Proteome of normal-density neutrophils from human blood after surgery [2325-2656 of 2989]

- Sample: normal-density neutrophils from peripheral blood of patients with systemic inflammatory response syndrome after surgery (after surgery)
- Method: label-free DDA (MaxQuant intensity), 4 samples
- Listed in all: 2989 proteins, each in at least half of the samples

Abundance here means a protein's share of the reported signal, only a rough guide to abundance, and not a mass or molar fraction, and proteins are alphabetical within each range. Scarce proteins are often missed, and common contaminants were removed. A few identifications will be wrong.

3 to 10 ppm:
- ABCB10 [Q9NRK6]
- ABHD17B [Q5VST6]
- ABHD5 [Q8WTS1]
- ACACA [Q13085]
- ACO1 [P21399]
- ACOT7 [O00154]
- ACOT8 [O14734]
- ACOX3 [O15254]
- ACSL4 [O60488]
- ACSS1 [Q9NUB1]
- ACTR10 [Q9NZ32]
- ADAM9 [Q13443]
- ADPRS [Q9NX46]
- AHCTF1 [Q8WYP5]
- ALDH1L1 [O75891]
- ALDH6A1 [Q02252]
- ALG5 [Q9Y673]
- ALOX15 [P16050]
- AP5B1 [Q2VPB7]
- APP [P05067]
- ARFIP1 [P53367]
- ARPC1A [Q92747]
- ARSA [P15289]
- ASMTL [O95671]
- ASPSCR1 [Q9BZE9]
- ASRGL1 [Q7L266]
- ATAD3A/ATAD3B [Q9NVI7]
- ATM [Q13315]
- ATP8B4 [Q8TF62]
- BAZ1A [Q9NRL2]
- BCAS2 [O75934]
- BCL2L13 [Q9BXK5]
- BECN1 [Q14457]
- BORCS5 [Q969J3]
- BTF3 [P20290]
- C1QBP [Q07021]
- CCDC91 [Q7Z6B0]
- CCPG1 [Q9ULG6]
- CDS2 [O95674]
- CENPB [P07199]
- CHAMP1 [Q96JM3]
- CHERP [Q8IWX8]
- CHUK [O15111]
- CIAPIN1 [Q6FI81]
- CLEC3B [P05452]
- CMTM6 [Q9NX76]
- CNOT7 [Q9UIV1]
- CNOT9 [Q92600]
- CNTRL [Q7Z7A1]
- COMMD6 [Q7Z4G1]
- COMMD8 [Q9NX08]
- CPOX [P36551]
- CPSF2 [Q9P2I0]
- CPSF3 [Q9UKF6]
- CRACR2A [Q9BSW2]
- CRYL1 [Q9Y2S2]
- CRYZ [Q08257]
- CTNNBL1 [Q8WYA6]
- CTR9 [Q6PD62]
- CYLD [Q9NQC7]
- DAPK2 [Q9UIK4]
- DARS2 [Q6PI48]
- DCTN6 [O00399]
- DDAH2 [O95865]
- DDX41 [Q9UJV9]
- DENND4B [O75064]
- DERPC [P0CG12]
- DGAT1 [O75907]
- DIDO1 [Q9BTC0]
- DR1 [Q01658]
- DTX3L [Q8TDB6]
- DUT [P33316]
- EED [O75530]
- EGLN1 [Q9GZT9]
- EIF1 [P41567]
- EIF3J [O75822]
- EIF4E3 [Q8N5X7]
- EIF5B [O60841]
- EMC2 [Q15006]
- ENSA [O43768]
- ENTPD1 [P49961]
- ETV6 [P41212]
- EXOC8 [Q8IYI6]
- EXOSC4 [Q9NPD3]
- FAM162A [Q96A26]
- FIP1L1 [Q6UN15]
- FIS1 [Q9Y3D6]
- FNTB [P49356]
- FPR1 [P21462]
- FTO [Q9C0B1]
- FUCA2 [Q9BTY2]
- G3BP2 [Q9UN86]
- GABARAPL2 [P60520]
- GATAD2A [Q86YP4]
- GBP1 [P32455]
- GBP5 [Q96PP8]
- GCDH [Q92947]
- GID8 [Q9NWU2]
- GIGYF2 [Q6Y7W6]
- GLUL [P15104]
- GNPAT [O15228]
- GOLGA3 [Q08378]
- GOLPH3 [Q9H4A6]
- GON7 [Q9BXV9]
- GPD1L [Q8N335]
- GRAMD1A [Q96CP6]
- GSTM2 [P28161]
- GSTM3 [P21266]
- GSTZ1 [O43708]
- GTF2F1 [P35269]
- HBA1 [P69905]
- HDLBP [Q00341]
- HMGN5 [P82970]
- HSP90AB4P [Q58FF6]
- IDE [P14735]
- IDH3A [P50213]
- IFIT2 [P09913]
- INTS4 [Q96HW7]
- INTS6 [Q9UL03]
- IPCEF1 [Q8WWN9]
- IPO9 [Q96P70]
- ITGB1 [P05556]
- JAK1 [P23458]
- KDM2A [Q9Y2K7]
- KIF15 [Q9NS87]
- KIF1B [O60333]
- LACTB2 [Q53H82]
- LANCL2 [Q9NS86]
- LETM1 [O95202]
- LIG3 [P49916]
- LRBA [P50851]
- LRMDA [Q9H2I8]
- LRRC57 [Q8N9N7]
- MACF1 [Q9UPN3]
- MANF [P55145]
- MAP3K7 [O43318]
- MAP4K4 [O95819]
- MAPRE2 [Q15555]
- MCM7 [P33993]
- MCMBP [Q9BTE3]
- MIA3 [Q5JRA6]
- MMP3/MMP10 [P08254]
- MON1B [Q7L1V2]
- MORC3 [Q14149]
- MPC2 [O95563]
- MPG [P29372]
- MSH2 [P43246]
- MT-ATP8 [P03928]
- MTHFS [P49914]
- MTMR3 [Q13615]
- MTOR [P42345]
- NAA50 [Q9GZZ1]
- NBAS [A2RRP1]
- NBN [O60934]
- NCAPD2 [Q15021]
- NDUFA11 [Q86Y39]
- NDUFA5 [Q16718]
- NDUFB9 [Q9Y6M9]
- NDUFS3 [O75489]
- NDUFV3 [P56181]
- NECAP2 [Q9NVZ3]
- NHLRC3 [Q5JS37]
- NHP2 [Q9NX24]
- NIF3L1 [Q9GZT8]
- NIPBL [Q6KC79]
- NPL [Q9BXD5]
- NSDHL [Q15738]
- NSUN2 [Q08J23]
- NSUN5 [Q96P11]
- NUBP2 [Q9Y5Y2]
- NUDT1 [P36639]
- NUDT16 [Q96DE0]
- NUP153 [P49790]
- NUP160 [Q12769]
- NUP188 [Q5SRE5]
- NUP214 [P35658]
- OGFRL1 [Q5TC84]
- OGT [O15294]
- OPLAH [O14841]
- OSBPL1A [Q9BXW6]
- OXCT1 [P55809]
- PAG1 [Q9NWQ8]
- PAPOLA [P51003]
- PARP9 [Q8IXQ6]
- PBDC1 [Q9BVG4]
- PDAP1 [Q13442]
- PDCD5 [O14737]
- PFKP [Q01813]
- PGRMC1 [O00264]
- PHF5A [Q7RTV0]
- PHOSPHO1 [Q8TCT1]
- PHYKPL [Q8IUZ5]
- PIGT [Q969N2]
- PIK3C3 [Q8NEB9]
- PIK3CG [P48736]
- PLA2G4A [P47712]
- PM20D2 [Q8IYS1]
- PMVK [Q15126]
- POGLUT3 [Q7Z4H8]
- POLR2G [P62487]
- PPFIA1 [Q13136]
- PPID [Q08752]
- PPM1H [Q9ULR3]
- PPME1 [Q9Y570]
- PPP1R14B [Q96C90]
- PPP2R5D [Q14738]
- PPP3CB [P16298]
- PREB [Q9HCU5]
- PRKD2 [Q9BZL6]
- PRKRA [O75569]
- PRPF31 [Q8WWY3]
- PRPF38A [Q8NAV1]
- PRPF4 [O43172]
- PRPS1 [P60891]
- PSMB5 [P28074]
- PTGR1 [Q14914]
- PTPN18 [Q99952]
- PYM1 [Q9BRP8]
- QKI [Q96PU8]
- RAB37 [Q96AX2]
- RALA [P11233]
- RALBP1 [Q15311]
- RASSF5 [Q8WWW0]
- RBBP9 [O75884]
- RBCK1 [Q9BYM8]
- RBM10 [P98175]
- RBPJ [Q06330]
- RENBP [P51606]
- RFC2 [P35250]
- RFC5 [P40937]
- RGS18 [Q9NS28]
- RHOF [Q9HBH0]
- RNF40 [O75150]
- RNGTT [O60942]
- RRM2B [Q7LG56]
- SAMD9L [Q8IVG5]
- SAMM50 [Q9Y512]
- SAP18 [O00422]
- SBDS [Q9Y3A5]
- SBNO1 [A3KN83]
- SDF2L1 [Q9HCN8]
- SEC23IP [Q9Y6Y8]
- SEC24A [O95486]
- SEPTIN11 [Q9NVA2]
- SETX [Q7Z333]
- SHMT2 [P34897]
- SHPK [Q9UHJ6]
- SIGLEC14 [Q08ET2]
- SIRPB1 [O00241]
- SIRT5 [Q9NXA8]
- SLC12A9 [Q9BXP2]
- SLC38A10 [Q9HBR0]
- SLCO4C1 [Q6ZQN7]
- SMAP [O00193]
- SMARCB1 [Q12824]
- SMC2 [O95347]
- SMC4 [Q9NTJ3]
- SNAP29 [O95721]
- SNTB1 [Q13884]
- SNX17 [Q15036]
- SORD [Q00796]
- SOS2 [Q07890]
- SREK1 [Q8WXA9]
- SRGAP2/SRGAP2B/SRGAP2C [O75044]
- STAMBP [O95630]
- STAT5A [P42229]
- STX18 [Q9P2W9]
- SUCLG1 [P53597]
- SUPT5H [O00267]
- SYMPK [Q92797]
- SYNE3 [Q6ZMZ3]
- TACC3 [Q9Y6A5]
- TAOK1 [Q7L7X3]
- TBCE [Q15813]
- TBL1XR1/TBL1X [Q9BZK7]
- TECPR2 [O15040]
- TERF2 [Q15554]
- TERF2IP [Q9NYB0]
- TFRC [P02786]
- TGFB1 [P01137]
- TGFBRAP1 [Q8WUH2]
- THOC3 [Q96J01]
- THOC6 [Q86W42]
- THUMPD2 [Q9BTF0]
- TIA1 [P31483]
- TIGAR [Q9NQ88]
- TIMM50 [Q3ZCQ8]
- TIMM8A [O60220]
- TLR1 [Q15399]
- TM9SF4 [Q92544]
- TMBIM1 [Q969X1]
- TMEM50B [P56557]
- TNFRSF1B [P20333]
- TPMT [P51580]
- TPRKB [Q9Y3C4]
- TRAPPC8 [Q9Y2L5]
- TRIM38 [O00635]
- TRIM56 [Q9BRZ2]
- TRNT1 [Q96Q11]
- TRPV2 [Q9Y5S1]
- TSPAN14 [Q8NG11]
- TTR [P02766]
- TUBB6 [Q9BUF5]
- U2SURP [O15042]
- UBAP1 [Q9NZ09]
- UBAP2L [Q14157]
- UBASH3B [Q8TF42]
- UBE2F [Q969M7]
- UBE2J1 [Q9Y385]
- UBE3A [Q05086]
- UBE3C [Q15386]
- UFM1 [P61960]
- UMPS [P11172]
- UPP1 [Q16831]
- UQCR10 [Q9UDW1]
- UROD [P06132]
- USP19 [O94966]
- USP39 [Q53GS9]
- VPS13C [Q709C8]
- VPS39 [Q96JC1]
- WDHD1 [O75717]
- WDR37 [Q9Y2I8]
- WDR7 [Q9Y4E6]
- WTAP [Q15007]
- XAB2 [Q9HCS7]
- ZC3H11A [O75152]
- ZC3H18 [Q86VM9]
- ZC3H4 [Q9UPT8]
- ZFR [Q96KR1]
- ZFYVE16 [Q7Z3T8]
- ZNF512 [Q96ME7]
- ZRANB2 [O95218]